Title: 2S seed storage protein 4 (AT2S4), Arabidopsis thaliana [P15460]

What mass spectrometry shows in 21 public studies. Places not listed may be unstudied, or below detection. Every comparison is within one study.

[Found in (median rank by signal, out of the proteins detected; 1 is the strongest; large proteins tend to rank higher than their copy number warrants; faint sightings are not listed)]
dry seed [rank 2 of 2800 (1 study)]
seed [rank 7 of 1400 (3 studies, 4 to 13)]
seedling [rank 290 of 4400 (8 studies, middle half 30 to 780)]
whole plant [rank 2200 of 5500 (2 studies, 500 to 3800)]
leaf [rank 2400 of 3700 (1 study)]

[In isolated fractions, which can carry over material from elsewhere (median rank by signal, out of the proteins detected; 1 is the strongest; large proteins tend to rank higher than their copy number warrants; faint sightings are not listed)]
seed, polysomes [rank 5 of 5300 (1 study)]
seed, heat-stable proteome [rank 6 of 250 (1 study)]
germinating seed, heat-stable proteome [rank 18 of 490 (1 study)]
seed, monosomes [rank 88 of 6300 (1 study)]
seedling, heat-stable proteome [rank 130 of 650 (1 study)]
hypocotyl, membranes [rank 160 of 910 (1 study)]

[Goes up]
150 mM NaCl for 2 days vs untreated, in Col-0, in seedlings of Arabidopsis thaliana Col-0: 6.3x (n=3)
rof1 rof2 double mutant vs wild type, both after heat acclimation at 37 °C, in rof1 rof2 double mutant Arabidopsis thaliana seedlings vs wild-type Arabidopsis thaliana seedlings: 5.2x (n=3)

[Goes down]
48 h vs 26 h after imbibition, in seeds of Arabidopsis thaliana Col-0: 2.7x (n=3)
72 h vs 48 h after imbibition, in seeds of Arabidopsis thaliana Col-0: 2.7x (n=3)
Cvi-0 vs Col-0, imbibed seeds, polysomal fraction, in seeds of Arabidopsis thaliana accession Cvi-0 vs seeds of Arabidopsis thaliana accession Col-0: 3.3x (n=3)
24 h white light vs 0 h (etiolated), in whole seedlings of Arabidopsis thaliana Col-0 grown 3 days in the dark: 5.1x (n=3)
72 h white light vs 0 h (etiolated), in whole seedlings of Arabidopsis thaliana Col-0 grown 3 days in the dark: 6.8x (n=3)
nitrogen starvation vs control with nitrogen, in atg7 knockout, in Arabidopsis thaliana plants: 2.4x (n=4)

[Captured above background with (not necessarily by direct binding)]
nuclear TurboID-YFP-NLS vs wild type, both with 50 µM biotin for 3 h, in streptavidin pull-downs from 5-day-old Arabidopsis thaliana seedlings: 3x (n=3)
GAPCP1-GFP pull-down vs GFP alone, in anti-GFP pull-downs of granule-enriched lysate from Arabidopsis thaliana seedlings grown in liquid culture at room temperature: quantified only in GAPCP1-GFP (n=4)
RSB-TurboID pull-down vs YFP-TurboID control, in streptavidin pull-downs from biotin-treated Arabidopsis thaliana seedlings expressing TurboID fusions: 3.2x (n=3)